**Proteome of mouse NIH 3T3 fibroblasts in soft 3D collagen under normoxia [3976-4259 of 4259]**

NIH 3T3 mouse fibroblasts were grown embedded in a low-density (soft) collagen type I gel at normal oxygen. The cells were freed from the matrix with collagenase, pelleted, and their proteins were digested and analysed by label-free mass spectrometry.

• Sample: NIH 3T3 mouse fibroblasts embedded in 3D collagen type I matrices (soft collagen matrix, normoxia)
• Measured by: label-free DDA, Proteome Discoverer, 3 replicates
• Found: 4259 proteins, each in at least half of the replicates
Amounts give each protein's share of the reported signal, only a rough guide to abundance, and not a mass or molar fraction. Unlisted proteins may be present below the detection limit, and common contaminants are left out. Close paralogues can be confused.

3976. Keratin, type I cytoskeletal 19 (Krt19) [P19001] — 2.8 ppm
3977. Ubiquitin-like protein 7 (Ubl7) [Q91W67] — 2.8 ppm
3978. DIS3-like exonuclease 2 (Dis3l2) [Q8CI75] — 2.8 ppm
3979. DNA topoisomerase 3-beta-1 (Top3b) [Q9Z321] — 2.8 ppm
3980. Adenylate kinase isoenzyme 5 (Ak5) [Q920P5] — 2.8 ppm
3981. EARP and GARP complex-interacting protein 1 (Eipr1) [Q8K0G5] — 2.8 ppm
3982. MTOR-associated protein MEAK7 (Meak7) [Q8K0P3] — 2.7 ppm
3983. Enoyl-CoA delta isomerase 3, peroxisomal (Eci3) [Q78JN3] — 2.7 ppm
3984. Ankyrin-2 (Ank2) [Q8C8R3] — 2.7 ppm
3985. POU domain, class 5, transcription factor 2 (Pou5f2) [Q9DAC9] — 2.7 ppm
3986. Interferon regulatory factor 3 (Irf3) [P70671] — 2.7 ppm
3987. FAS-associated death domain protein (Fadd) [Q61160] — 2.7 ppm
3988. Mediator of RNA polymerase II transcription subunit 8 (Med8) [Q9D7W5] — 2.7 ppm
3989. Dedicator of cytokinesis protein 6 (Dock6) [Q8VDR9] — 2.7 ppm
3990. Mediator of RNA polymerase II transcription subunit 1 (Med1) [Q925J9] — 2.7 ppm
3991. E3 ubiquitin-protein ligase KCMF1 (Kcmf1) [Q80UY2] — 2.7 ppm
3992. Fibroblast growth factor receptor 1 (Fgfr1) [P16092] — 2.7 ppm
3993. Centrin-2 (Cetn2) [Q9R1K9] — 2.7 ppm
3994. Protein CIP2A (Cip2a) [Q8BWY9] — 2.7 ppm
3995. Thiopurine S-methyltransferase (Tpmt) [O55060] — 2.6 ppm
3996. Ena/VASP-like protein (Evl) [P70429] — 2.6 ppm
3997. Biotinidase (Btd) [Q8CIF4] — 2.6 ppm
3998. Aminopeptidase N (Anpep) [P97449] — 2.6 ppm
3999. SAP30-binding protein (Sap30bp) [Q02614] — 2.6 ppm
4000. Protein virilizer homolog (Virma) [A2AIV2] — 2.6 ppm
4001. SLAIN motif-containing protein 2 (Slain2) [Q8CI08] — 2.6 ppm
4002. NAD-capped RNA hydrolase NUDT12 (Nudt12) [Q9DCN1] — 2.6 ppm, seen in 2 of 3
4003. Biogenesis of lysosome-related organelles complex 1 subunit 3 (Bloc1s3) [Q5U5M8] — 2.6 ppm, seen in 2 of 3
4004. WAS/WASL-interacting protein family member 1 (Wipf1) [Q8K1I7] — 2.6 ppm
4005. Pleckstrin homology domain-containing family F member 1 (Plekhf1) [Q3TB82] — 2.6 ppm
4006. Protein TANC2 (Tanc2) [A2A690] — 2.6 ppm
4007. CCR4-NOT transcription complex subunit 7 (Cnot7) [Q60809] — 2.6 ppm
4008. Retinoic acid receptor RXR-beta (Rxrb) [P28704] — 2.6 ppm
4009. Tetratricopeptide repeat protein 39C (Ttc39c) [Q8VE09] — 2.6 ppm
4010. A-kinase anchor protein 12 (Akap12) [Q9WTQ5] — 2.6 ppm
4011. Runt-related transcription factor 1 (Runx1) [Q03347] — 2.6 ppm
4012. Plasmalemma vesicle-associated protein (Plvap) [Q91VC4] — 2.6 ppm
4013. Armadillo-like helical domain-containing protein 3 (Armh3) [Q6PD19] — 2.6 ppm
4014. Derlin-2 (Derl2) [Q8BNI4] — 2.6 ppm
4015. EGF-like repeat and discoidin I-like domain-containing protein 3 (Edil3) [O35474] — 2.6 ppm
4016. Tight junction-associated protein 1 (Tjap1) [Q9DCD5] — 2.6 ppm
4017. Dihydroxyacetone phosphate acyltransferase (Gnpat) [P98192] — 2.5 ppm
4018. Diablo IAP-binding mitochondrial protein (Diablo) [Q9JIQ3] — 2.5 ppm
4019. Sarcolemmal membrane-associated protein (Slmap) [Q3URD3] — 2.5 ppm
4020. Probable RNA polymerase II nuclear localization protein SLC7A6OS (Slc7a6os) [Q7TPE5] — 2.5 ppm
4021. Protein phosphatase 1 regulatory subunit 12C (Ppp1r12c) [Q3UMT1] — 2.5 ppm
4022. N-lysine methyltransferase SMYD2 (Smyd2) [Q8R5A0] — 2.5 ppm
4023. Lysine-specific demethylase 3A (Kdm3a) [Q6PCM1] — 2.5 ppm
4024. Bcl-2-like protein 1 (Bcl2l1) [Q64373] — 2.4 ppm
4025. Ribonuclease P protein subunit p38 (Rpp38) [Q80UU2] — 2.4 ppm
4026. mRNA (2'-O-methyladenosine-N(6)-)-methyltransferase (Pcif1) [P59114] — 2.4 ppm
4027. EGF-containing fibulin-like extracellular matrix protein 2 (Efemp2) [Q9WVJ9] — 2.4 ppm
4028. Latent-transforming growth factor beta-binding protein 3 (Ltbp3) [Q61810] — 2.4 ppm
4029. Egl nine homolog 1 (Egln1) [Q91YE3] — 2.4 ppm
4030. ER lumen protein-retaining receptor 1 (Kdelr1) [Q99JH8] — 2.4 ppm
4031. Protein CLN8 (Cln8) [Q9QUK3] — 2.4 ppm
4032. Eukaryotic translation initiation factor 2 subunit 3, Y-linked (Eif2s3y) [Q9Z0N2] — 2.4 ppm
4033. G-patch domain and KOW motifs-containing protein (Gpkow) [Q56A08] — 2.4 ppm
4034. Rho GTPase-activating protein 28 (Arhgap28) [Q8BN58] — 2.4 ppm
4035. MAP/microtubule affinity-regulating kinase 3 (Mark3) [Q03141] — 2.4 ppm
4036. F-box only protein 7 (Fbxo7) [Q3U7U3] — 2.3 ppm
4037. HCLS1-associated protein X-1 (Hax1) [O35387] — 2.3 ppm
4038. Large subunit GTPase 1 homolog (Lsg1) [Q3UM18] — 2.3 ppm
4039. Ubiquitin-ribosomal protein eL40 fusion protein (Uba52) [P62984] — 2.3 ppm
4040. Adenosine 5'-monophosphoramidase HINT3 (Hint3) [Q9CPS6] — 2.3 ppm
4041. SPRY domain-containing protein 4 (Spryd4) [Q91WK1] — 2.3 ppm
4042. Actin-related protein 2/3 complex subunit 1A (Arpc1a) [Q9R0Q6] — 2.3 ppm, seen in 2 of 3
4043. ELMO domain-containing protein 2 (Elmod2) [Q8BGF6] — 2.3 ppm
4044. Transmembrane protein 209 (Tmem209) [Q8BRG8] — 2.2 ppm, seen in 2 of 3
4045. Inositol 1,4,5-trisphosphate receptor-interacting protein (Itprip) [Q3TNL8] — 2.2 ppm
4046. Serine/threonine-protein kinase VRK3 (Vrk3) [Q8K3G5] — 2.2 ppm
4047. Protein kinase C and casein kinase substrate in neurons protein 1 (Pacsin1) [Q61644] — 2.2 ppm
4048. Ras association domain-containing protein 1 (Rassf1) [Q99MK9] — 2.2 ppm
4049. RAB6-interacting golgin (Gorab) [Q8BRM2] — 2.2 ppm
4050. Serine/threonine-protein phosphatase 2A 55 kDa regulatory subunit B delta isoform (Ppp2r2d) [Q925E7] — 2.2 ppm
4051. WD repeat-containing protein 13 (Wdr13) [Q91V09] — 2.2 ppm
4052. ADP-ribosylation factor-related protein 1 (Arfrp1) [Q8BXL7] — 2.1 ppm
4053. Nuclear transcription factor Y subunit beta (Nfyb) [P63139] — 2.1 ppm
4054. Poly(rC)-binding protein 4 (Pcbp4) [P57724] — 2.1 ppm, seen in 2 of 3
4055. Tubulin alpha chain-like 3 (Tubal3) [Q3UX10] — 2.1 ppm
4056. RelA-associated inhibitor (Ppp1r13l) [Q5I1X5] — 2.1 ppm
4057. Kinesin light chain 4 (Klc4) [Q9DBS5] — 2.1 ppm
4058. Centrosomal protein of 131 kDa (Cep131) [Q62036] — 2.1 ppm
4059. Synaptosomal-associated protein 47 (Snap47) [Q8R570] — 2.1 ppm, seen in 2 of 3
4060. Dolichyl-diphosphooligosaccharide--protein glycosyltransferase subunit TUSC3 (Tusc3) [Q8BTV1] — 2.1 ppm
4061. Vacuolar protein sorting-associated protein 11 homolog (Vps11) [Q91W86] — 2.1 ppm, seen in 2 of 3
4062. Kelch-like protein 22 (Klhl22) [Q99JN2] — 2.1 ppm
4063. Kinesin-like protein KIF1C (Kif1c) [O35071] — 2.1 ppm
4064. Nucleoside diphosphate kinase 6 (Nme6) [O88425] — 2.1 ppm
4065. Paired amphipathic helix protein Sin3b (Sin3b) [Q62141] — 2.1 ppm
4066. Guanine nucleotide-binding protein subunit alpha-14 (Gna14) [P30677] — 2.1 ppm
4067. CDK-activating kinase assembly factor MAT1 (Mnat1) [P51949] — 2.1 ppm
4068. Terminal uridylyltransferase 7 (Tut7) [Q5BLK4] — 2.1 ppm
4069. tRNA (guanine-N(7)-)-methyltransferase non-catalytic subunit WDR4 (Wdr4) [Q9EP82] — 2.1 ppm
4070. Putative adenosylhomocysteinase 3 (Ahcyl2) [Q68FL4] — 2 ppm
4071. Numb-like protein (Numbl) [O08919] — 2 ppm
4072. Ubiquitin carboxyl-terminal hydrolase MINDY-1 (Mindy1) [Q76LS9] — 2 ppm
4073. Bifunctional arginine demethylase and lysyl-hydroxylase JMJD6 (Jmjd6) [Q9ERI5] — 2 ppm
4074. Toll-like receptor 2 (Tlr2) [Q9QUN7] — 2 ppm
4075. H-2 class I histocompatibility antigen, K-B alpha chain (H2-K1) [P01901] — 2 ppm
4076. Frataxin, mitochondrial (Fxn) [O35943] — 2 ppm
4077. E3 ubiquitin-protein ligase ARIH2 (Arih2) [Q9Z1K6] — 2 ppm
4078. Fatty acid-binding protein, adipocyte (Fabp4) [P04117] — 2 ppm
4079. Zinc finger protein 280C (Znf280c) [Q6P3Y5] — 2 ppm
4080. Transcription factor Sp1 (Sp1) [O89090] — 2 ppm
4081. Valine--tRNA ligase, mitochondrial (Vars2) [Q3U2A8] — 2 ppm
4082. Serum response factor-binding protein 1 (Srfbp1) [Q9CZ91] — 1.9 ppm
4083. Deoxynucleotidyltransferase terminal-interacting protein 1 (Dnttip1) [Q99LB0] — 1.9 ppm
4084. Deoxyhypusine hydroxylase (Dohh) [Q99LN9] — 1.9 ppm
4085. Extracellular matrix protein 1 (Ecm1) [Q61508] — 1.9 ppm
4086. Importin subunit alpha-5 (Kpna1) [Q60960] — 1.9 ppm
4087. Mothers against decapentaplegic homolog 1 (Smad1) [P70340] — 1.9 ppm
4088. Coiled-coil domain-containing protein 43 (Ccdc43) [Q9CR29] — 1.9 ppm
4089. Fibroblast growth factor 2 (Fgf2) [P15655] — 1.9 ppm
4090. Coiled-coil domain-containing protein 97 (Ccdc97) [Q9DBT3] — 1.9 ppm
4091. DNA-directed RNA polymerase II subunit RPB9 (Polr2i) [P60898] — 1.9 ppm, seen in 2 of 3
4092. Brefeldin A-inhibited guanine nucleotide-exchange protein 2 (Arfgef2) [A2A5R2] — 1.9 ppm
4093. Histone H3-like centromeric protein A (Cenpa) [O35216] — 1.9 ppm
4094. A-kinase anchor protein 13 (Akap13) [E9Q394] — 1.8 ppm
4095. Endosomal/lysosomal proton channel TMEM175 (Tmem175) [Q9CXY1] — 1.8 ppm
4096. Serine/threonine-protein phosphatase 6 regulatory ankyrin repeat subunit A (Ankrd28) [Q505D1] — 1.8 ppm
4097. E3 ubiquitin-protein ligase RNF14 (Rnf14) [Q9JI90] — 1.8 ppm
4098. SURP and G-patch domain-containing protein 1 (Sugp1) [Q8CH02] — 1.8 ppm
4099. NAD-dependent protein deacylase sirtuin-6 (Sirt6) [P59941] — 1.8 ppm
4100. NAD kinase (Nadk) [P58058] — 1.8 ppm, seen in 2 of 3
4101. Ubiquitin-conjugating enzyme E2 Q1 (Ube2q1) [Q7TSS2] — 1.8 ppm
4102. NADH dehydrogenase [ubiquinone] 1 alpha subcomplex subunit 7 (Ndufa7) [Q9Z1P6] — 1.8 ppm
4103. Leucine-rich repeat and WD repeat-containing protein 1 (LRWD1) [Q8BUI3] — 1.8 ppm
4104. Mitofusin-2 (Mfn2) [Q80U63] — 1.8 ppm, seen in 2 of 3
4105. Tripartite motif-containing protein 2 (Trim2) [Q9ESN6] — 1.7 ppm
4106. Acyl-CoA dehydrogenase family member 10 (Acad10) [Q8K370] — 1.7 ppm
4107. Tudor domain-containing protein 3 (Tdrd3) [Q91W18] — 1.7 ppm
4108. Calcium/calmodulin-dependent protein kinase type II subunit alpha (Camk2a) [P11798] — 1.7 ppm
4109. Vacuolar protein sorting-associated protein 33B (Vps33b) [P59016] — 1.7 ppm
4110. Caveolae-associated protein 4 (Cavin4) [A2AMM0] — 1.7 ppm
4111. Iron-sulfur cluster assembly 1 homolog, mitochondrial (Isca1) [Q9D924] — 1.7 ppm
4112. Dimethyladenosine transferase 1, mitochondrial (Tfb1m) [Q8JZM0] — 1.7 ppm
4113. Golgin subfamily A member 7 (Golga7) [Q91W53] — 1.7 ppm
4114. DCC-interacting protein 13-beta (Appl2) [Q8K3G9] — 1.7 ppm
4115. Membrane-bound acylglycerophosphatidylinositol O-acyltransferase MBOAT7 (Mboat7) [Q8CHK3] — 1.6 ppm
4116. Ubiquitin carboxyl-terminal hydrolase 46 (Usp46) [P62069] — 1.6 ppm
4117. Terminal uridylyltransferase 4 (Tut4) [B2RX14] — 1.6 ppm
4118. Neurofibromin (Nf1) [Q04690] — 1.6 ppm
4119. C-type mannose receptor 2 (Mrc2) [Q64449] — 1.6 ppm
4120. Lipoyl synthase, mitochondrial (Lias) [Q99M04] — 1.6 ppm, seen in 2 of 3
4121. 3-phosphoinositide-dependent protein kinase 1 (Pdpk1) [Q9Z2A0] — 1.6 ppm
4122. Rapamycin-insensitive companion of mTOR (Rictor) [Q6QI06] — 1.6 ppm, seen in 2 of 3
4123. Histone-lysine N-methyltransferase EHMT1 (Ehmt1) [Q5DW34] — 1.6 ppm
4124. General transcription factor 3C polypeptide 1 (Gtf3c1) [Q8K284] — 1.6 ppm
4125. Delta-sarcoglycan (Sgcd) [P82347] — 1.6 ppm
4126. GPN-loop GTPase 1 (Gpn1) [Q8VCE2] — 1.6 ppm
4127. Schlafen family member 9 (Slfn9) [B1ARD6] — 1.6 ppm
4128. Mitochondrial Rho GTPase 2 (Rhot2) [Q8JZN7] — 1.6 ppm
4129. Mannosyl-oligosaccharide 1,2-alpha-mannosidase IB (Man1a2) [P39098] — 1.5 ppm, seen in 2 of 3
4130. Protein strawberry notch homolog 1 (Sbno1) [Q689Z5] — 1.5 ppm
4131. Striatin-4 (Strn4) [P58404] — 1.5 ppm
4132. Endoplasmic reticulum mannosyl-oligosaccharide 1,2-alpha-mannosidase (Man1b1) [A2AJ15] — 1.5 ppm
4133. Protein FAM32A (Fam32a) [Q9CR80] — 1.5 ppm, seen in 2 of 3
4134. Cleavage and polyadenylation specificity factor subunit 4 (Cpsf4) [Q8BQZ5] — 1.5 ppm
4135. Tetratricopeptide repeat protein 19, mitochondrial (Ttc19) [Q8CC21] — 1.5 ppm
4136. Mediator of RNA polymerase II transcription subunit 24 (Med24) [Q99K74] — 1.5 ppm
4137. Guanylate-binding protein 1 (Gbp1) [Q01514] — 1.5 ppm, seen in 2 of 3
4138. Chromatin assembly factor 1 subunit A (Chaf1a) [Q9QWF0] — 1.5 ppm, seen in 2 of 3
4139. Nucleolar MIF4G domain-containing protein 1 (Nom1) [Q3UFM5] — 1.5 ppm
4140. DNA polymerase delta subunit 2 (Pold2) [O35654] — 1.5 ppm
4141. DNA polymerase delta subunit 3 (Pold3) [Q9EQ28] — 1.5 ppm
4142. S1 RNA-binding domain-containing protein 1 (Srbd1) [Q497V5] — 1.4 ppm
4143. E3 ubiquitin-protein transferase MAEA (Maea) [Q4VC33] — 1.4 ppm, seen in 2 of 3
4144. Kinesin-associated protein 3 (Kifap3) [P70188] — 1.4 ppm
4145. Protein Smaug homolog 1 (Samd4a) [Q8CBY1] — 1.4 ppm
4146. Lon protease homolog 2, peroxisomal (Lonp2) [Q9DBN5] — 1.4 ppm
4147. Alpha-(1,6)-fucosyltransferase (Fut8) [Q9WTS2] — 1.4 ppm
4148. Antigen peptide transporter 1 (Tap1) [P21958] — 1.4 ppm
4149. Methyl-CpG-binding domain protein 2 (Mbd2) [Q9Z2E1] — 1.4 ppm
4150. Dynein heavy chain domain-containing protein 1 (Dnhd1) [D3Z2X2] — 1.4 ppm, seen in 2 of 3
4151. Chromobox protein homolog 6 (Cbx6) [Q9DBY5] — 1.3 ppm
4152. N-alpha-acetyltransferase 16, NatA auxiliary subunit (Naa16) [Q9DBB4] — 1.3 ppm
4153. Dual serine/threonine and tyrosine protein kinase (Dstyk) [Q6XUX1] — 1.3 ppm
4154. Protein phosphatase 1 regulatory subunit 12B (Ppp1r12b) [Q8BG95] — 1.3 ppm, seen in 2 of 3
4155. RILP-like protein 1 (Rilpl1) [Q9JJC6] — 1.3 ppm
4156. Trinucleotide repeat-containing gene 6B protein (Tnrc6b) [Q8BKI2] — 1.3 ppm, seen in 2 of 3
4157. Ubiquitin-conjugating enzyme E2 J1 (Ube2j1) [Q9JJZ4] — 1.3 ppm
4158. Telomeric repeat-binding factor 2 (Terf2) [O35144] — 1.3 ppm
4159. LETM1 domain-containing protein 1 (Letmd1) [Q924L1] — 1.3 ppm
4160. DNA-directed RNA polymerase I subunit RPA2 (Polr1b) [P70700] — 1.3 ppm
4161. Thioredoxin domain-containing protein 15 (Txndc15) [Q6P6J9] — 1.3 ppm
4162. Gamma-aminobutyric acid receptor-associated protein-like 2 (Gabarapl2) [P60521] — 1.3 ppm
4163. Tubulin beta-3 chain (Tubb3) [Q9ERD7] — 1.3 ppm
4164. Vesicle-associated membrane protein 4 (Vamp4) [O70480] — 1.2 ppm, seen in 2 of 3
4165. Volume-regulated anion channel subunit LRRC8C (Lrrc8c) [Q8R502] — 1.2 ppm
4166. Leukocyte surface antigen CD47 (Cd47) [Q61735] — 1.2 ppm
4167. Forkhead box protein O3 (Foxo3) [Q9WVH4] — 1.2 ppm
4168. Tumor necrosis factor alpha-induced protein 2 (Tnfaip2) [Q61333] — 1.2 ppm
4169. 28S rRNA (cytosine-C(5))-methyltransferase (Nsun5) [Q8K4F6] — 1.2 ppm
4170. Collagen alpha-2(V) chain (Col5a2) [Q3U962] — 1.2 ppm
4171. Signal peptidase complex catalytic subunit SEC11C (Sec11c) [Q9D8V7] — 1.2 ppm
4172. Conserved oligomeric Golgi complex subunit 6 (Cog6) [Q8R3I3] — 1.2 ppm
4173. Uncharacterized protein KIAA0930 homolog (Q3UE31) — 1.2 ppm
4174. Fatty acid desaturase 3 (Fads3) [Q9JJE7] — 1.2 ppm, seen in 2 of 3
4175. SAM and SH3 domain-containing protein 1 (Sash1) [P59808] — 1.1 ppm
4176. TBC1 domain family member 10B (Tbc1d10b) [Q8BHL3] — 1.1 ppm, seen in 2 of 3
4177. Protein unc-119 homolog A (Unc119) [Q9Z2R6] — 1.1 ppm
4178. Interleukin-1 receptor-like 1 (Il1rl1) [P14719] — 1.1 ppm, seen in 2 of 3
4179. Armadillo repeat-containing protein 1 (Armc1) [Q9D7A8] — 1.1 ppm
4180. Protein-associating with the carboxyl-terminal domain of ezrin (Scyl3) [Q9DBQ7] — 1.1 ppm
4181. Nectin-2 (Nectin2) [P32507] — 1.1 ppm
4182. Zinc finger ZZ-type and EF-hand domain-containing protein 1 (Zzef1) [Q5SSH7] — 1.1 ppm
4183. Phosphoinositide 3-kinase regulatory subunit 4 (Pik3r4) [Q8VD65] — 1.1 ppm
4184. Succinate dehydrogenase assembly factor 2, mitochondrial (Sdhaf2) [Q8C6I2] — 1.1 ppm
4185. Phosphatidylinositol 4-kinase type 2-beta (Pi4k2b) [Q8CBQ5] — 1.1 ppm
4186. Lipid droplet-associated hydrolase (Ldah) [Q8BVA5] — 1 ppm, seen in 2 of 3
4187. E3 ubiquitin-protein ligase Itchy (Itch) [Q8C863] — 1 ppm, seen in 2 of 3
4188. Zinc finger protein ZFP2 (Zfp2) [P08043] — 0.99 ppm
4189. Serine/threonine-protein kinase VRK2 (Vrk2) [Q8BN21] — 0.97 ppm
4190. SEC14 domain and spectrin repeat-containing protein 1 (Sestd1) [Q80UK0] — 0.97 ppm
4191. Histone H2B type 2-B (H2bc18) [Q64525] — 0.96 ppm, seen in 2 of 3
4192. E3 SUMO-protein ligase NSE2 (Nsmce2) [Q91VT1] — 0.92 ppm
4193. Pleckstrin homology domain-containing family F member 2 (Plekhf2) [Q91WB4] — 0.91 ppm
4194. Mortality factor 4-like protein 1 (Morf4l1) [P60762] — 0.91 ppm, seen in 2 of 3
4195. Inhibitor of nuclear factor kappa-B kinase subunit beta (Ikbkb) [O88351] — 0.9 ppm
4196. FAST kinase domain-containing protein 2, mitochondrial (Fastkd2) [Q922E6] — 0.9 ppm
4197. NADH dehydrogenase [ubiquinone] iron-sulfur protein 5 (Ndufs5) [Q99LY9] — 0.9 ppm
4198. Nucleolar pre-ribosomal-associated protein 1 (Urb1) [Q571H0] — 0.89 ppm
4199. Actin-binding protein WASF1 (Wasf1) [Q8R5H6] — 0.86 ppm
4200. Zinc finger protein 22 (Znf22) [Q9ERU3] — 0.84 ppm
4201. Protein cereblon (Crbn) [Q8C7D2] — 0.83 ppm
4202. SEC14-like protein 1 (Sec14l1) [A8Y5H7] — 0.82 ppm
4203. Serine/threonine-protein kinase 38-like (Stk38l) [Q7TSE6] — 0.81 ppm
4204. TBC1 domain family member 10A (Tbc1d10a) [P58802] — 0.81 ppm
4205. Kinesin-like protein KIF13A (Kif13a) [Q9EQW7] — 0.79 ppm, seen in 2 of 3
4206. Double-stranded RNA-binding protein Staufen homolog 2 (Stau2) [Q8CJ67] — 0.79 ppm
4207. BAG family molecular chaperone regulator 4 (Bag4) [Q8CI61] — 0.77 ppm
4208. Spastin (Spast) [Q9QYY8] — 0.72 ppm
4209. NF-kappa-B-repressing factor (Nkrf) [Q8BY02] — 0.72 ppm
4210. C-type lectin domain family 2 member D (Clec2d) [Q91V08] — 0.72 ppm
4211. Dol-P-Glc:Glc(2)Man(9)GlcNAc(2)-PP-Dol alpha-1,2-glucosyltransferase (Alg10b) [Q3UGP8] — 0.72 ppm
4212. SWI/SNF-related matrix-associated actin-dependent regulator of chromatin subfamily D member 3 (Smarcd3) [Q6P9Z1] — 0.7 ppm, seen in 2 of 3
4213. DNA-directed RNA polymerase I subunit RPA34 (Polr1g) [Q76KJ5] — 0.67 ppm, seen in 2 of 3
4214. Cyclin-H (Ccnh) [Q61458] — 0.67 ppm, seen in 2 of 3
4215. Polyhomeotic-like protein 3 (Phc3) [Q8CHP6] — 0.66 ppm
4216. Chromodomain-helicase-DNA-binding protein 5 (Chd5) [A2A8L1] — 0.66 ppm, seen in 2 of 3
4217. Laminin subunit alpha-4 (Lama4) [P97927] — 0.66 ppm, seen in 2 of 3
4218. Solute carrier family 35 member E1 (Slc35e1) [Q8CD26] — 0.64 ppm
4219. Syntaxin-18 (Stx18) [Q8VDS8] — 0.62 ppm
4220. ATP-dependent RNA helicase DHX8 (Dhx8) [A2A4P0] — 0.62 ppm
4221. EH domain-binding protein 1 (Ehbp1) [Q69ZW3] — 0.61 ppm, seen in 2 of 3
4222. Non-structural maintenance of chromosomes element 3 homolog (Nsmce3) [Q9CPR8] — 0.6 ppm
4223. Lysine-specific demethylase 4B (Kdm4b) [Q91VY5] — 0.59 ppm, seen in 2 of 3
4224. Apoptotic protease-activating factor 1 (Apaf1) [O88879] — 0.59 ppm
4225. Methionine--tRNA ligase, mitochondrial (Mars2) [Q499X9] — 0.58 ppm
4226. Prostaglandin reductase 2 (Ptgr2) [Q8VDQ1] — 0.57 ppm
4227. Proto-oncogene tyrosine-protein kinase Src (Src) [P05480] — 0.57 ppm
4228. Tudor domain-containing protein 7 (Tdrd7) [Q8K1H1] — 0.54 ppm, seen in 2 of 3
4229. Germinal-center associated nuclear protein (Mcm3ap) [Q9WUU9] — 0.53 ppm, seen in 2 of 3
4230. Thiosulfate sulfurtransferase (Tst) [P52196] — 0.51 ppm
4231. tRNA (guanine(10)-N(2))-methyltransferase TRMT11 (Trmt11) [Q9CWH5] — 0.51 ppm
4232. Phosphatidylinositol-3,5-bisphosphate 3-phosphatase MTMR6 (Mtmr6) [Q8VE11] — 0.51 ppm
4233. Transcription elongation factor, mitochondrial (Tefm) [Q5SSK3] — 0.48 ppm, seen in 2 of 3
4234. RAF proto-oncogene serine/threonine-protein kinase (Raf1) [Q99N57] — 0.48 ppm
4235. Intermembrane lipid transfer protein VPS13A (Vps13a) [Q5H8C4] — 0.47 ppm
4236. Nuclease EXOG, mitochondrial (Exog) [Q8C163] — 0.46 ppm, seen in 2 of 3
4237. Origin recognition complex subunit 3 (Orc3) [Q9JK30] — 0.46 ppm
4238. Nucleolus and neural progenitor protein (Nepro) [Q8R2U2] — 0.45 ppm
4239. SLIT-ROBO Rho GTPase-activating protein 3 (Srgap3) [Q812A2] — 0.45 ppm
4240. F-box/WD repeat-containing protein 8 (Fbxw8) [Q8BIA4] — 0.43 ppm, seen in 2 of 3
4241. L-aminoadipate-semialdehyde dehydrogenase-phosphopantetheinyl transferase (Aasdhppt) [Q9CQF6] — 0.42 ppm, seen in 2 of 3
4242. Neurobeachin (Nbea) [Q9EPN1] — 0.41 ppm
4243. Ribosome-recycling factor, mitochondrial (Mrrf) [Q9D6S7] — 0.41 ppm
4244. Serine/threonine-protein kinase tousled-like 1 (Tlk1) [Q8C0V0] — 0.41 ppm
4245. Myotubularin-related protein 9 (Mtmr9) [Q9Z2D0] — 0.4 ppm
4246. Methylmalonic aciduria type A homolog, mitochondrial (Mmaa) [Q8C7H1] — 0.39 ppm
4247. DNA-directed RNA polymerase III subunit RPC3 (Polr3c) [Q9D483] — 0.37 ppm
4248. Neurofilament light polypeptide (Nefl) [P08551] — 0.36 ppm
4249. Zinc finger TRAF-type-containing protein 1 (Zftraf1) [P0DW87] — 0.36 ppm
4250. Kinesin-like protein KIFC3 (Kifc3) [O35231] — 0.33 ppm
4251. Protein NEDD1 (Nedd1) [P33215] — 0.3 ppm
4252. Ras-related protein Rap-2c (Rap2c) [Q8BU31] — 0.3 ppm
4253. C-Jun-amino-terminal kinase-interacting protein 3 (Mapk8ip3) [Q9ESN9] — 0.29 ppm, seen in 2 of 3
4254. Ras-related protein Rap-2a (Rap2a) [Q80ZJ1] — 0.28 ppm, seen in 2 of 3
4255. UDP-glucuronic acid decarboxylase 1 (Uxs1) [Q91XL3] — 0.27 ppm, seen in 2 of 3
4256. Surfeit locus protein 2 (Surf2) [P09926] — 0.26 ppm
4257. Arf-GAP with Rho-GAP domain, ANK repeat and PH domain-containing protein 1 (Arap1) [Q4LDD4] — 0.2 ppm, seen in 2 of 3
4258. Integrator complex subunit 2 (Ints2) [Q80UK8] — 0.18 ppm
4259. Myosin-1 (Myh1) [Q5SX40] — 0.056 ppm, seen in 2 of 3